Title: Pdlim2 – PDZ and LIM domain protein 2 in Rattus norvegicus

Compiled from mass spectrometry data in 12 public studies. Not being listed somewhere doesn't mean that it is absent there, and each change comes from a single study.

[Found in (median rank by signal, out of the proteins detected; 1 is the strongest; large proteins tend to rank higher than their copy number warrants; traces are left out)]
- lung [#690 of 5100 (3 studies, 620 to 1900)]
- NR8383 cells [#1000 of 6000 (1 study)]
- spleen [#1100 of 2600 (1 study)]
- glomerulus [#1900 of 6200 (1 study)]
- bone marrow mesenchymal stromal cells [#3300 of 7300 (1 study)]
- kidney tubules [#3200 of 5900 (1 study)]
- kidney [#3900 of 7300 (3 studies, 3400 to 4800)]
- neurointermediate lobe of pituitary [#4200 of 7800 (1 study)]
- cardiomyocytes [#3700 of 5500 (1 study)]

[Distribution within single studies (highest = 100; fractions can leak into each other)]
- lung 100, spleen 37, kidney 7, testis 5
- lung 100, skeletal muscle 20, kidney 11, testis 7

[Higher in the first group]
- hippocampus of 8.5-month-old male rats | NHE6 knockout vs wild type | 1.6× (n=7)

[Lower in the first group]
- membrane-enriched fraction of rat L6 myoblast cell line differentiated into myotubes | 3 days of differentiation vs undifferentiated myoblasts | 1.4× (n=3)
- membrane-enriched fraction of rat L6 myoblast cell line differentiated into myotubes | 7-day myotubes vs undifferentiated myoblasts | 2.1× (n=3)

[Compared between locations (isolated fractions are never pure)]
- Rattus norvegicus | kidney vs lung | 12× lower (n=8, technical repeats)
- Rattus norvegicus | tubules vs glomeruli, after ex vivo perifusion | 3.7× lower (n=3)
- Rattus norvegicus | lung vs kidney | 8.9× higher (n=4)